Helicobacter pylori Flagellar protein FliL (fliL)

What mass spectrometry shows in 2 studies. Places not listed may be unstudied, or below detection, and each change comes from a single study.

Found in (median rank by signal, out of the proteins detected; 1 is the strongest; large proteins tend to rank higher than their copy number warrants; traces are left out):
cultured cells [#550 of 1900 (2 studies, 350 to 750)]

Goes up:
shaving supernatant of live Helicobacter pylori strain J99 cells; trypsin shaving vs no trypsin, 10 min, unfixed cells: quantified only in trypsin 10 min (n=4)
shaving supernatant of live Helicobacter pylori strain J99 cells; trypsin shaving vs no trypsin, 20 min, unfixed cells: quantified only in trypsin 20 min (n=4)
shaving supernatant of live Helicobacter pylori strain J99 cells; trypsin shaving vs no trypsin, 30 min, unfixed cells: quantified only in trypsin 30 min (n=4)
shaving supernatant of live Helicobacter pylori strain J99 cells; trypsin shaving vs no trypsin, 10 min, PFA-fixed cells: quantified only in fixed trypsin 10 (n=4)
shaving supernatant of live Helicobacter pylori strain J99 cells; trypsin shaving vs no trypsin, 30 min, PFA-fixed cells: quantified only in fixed trypsin 30 (n=4)